## RPL35, Large ribosomal subunit protein uL29 in Equus caballus [A0A5F5PZ86]

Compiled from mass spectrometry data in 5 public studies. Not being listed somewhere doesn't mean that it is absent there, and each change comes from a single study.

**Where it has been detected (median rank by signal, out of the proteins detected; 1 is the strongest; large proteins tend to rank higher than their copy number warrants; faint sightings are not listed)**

articular cartilage [rank 280 of 3000 (1 study)]
left ventricle [rank 760 of 4500 (1 study)]
right ventricle [rank 950 of 4600 (1 study)]
left atrium [rank 1200 of 4500 (1 study)]
deep digital flexor tendon [rank 1100 of 3900 (1 study)]
right atrium [rank 1300 of 4800 (1 study)]
endometrium [rank 960 of 2000 (1 study)]
superficial digital flexor tendon [rank 1500 of 4600 (1 study)]
myofibroblasts [rank 1500 of 3200 (1 study)]
common digital extensor tendon [rank 1700 of 3800 (1 study)]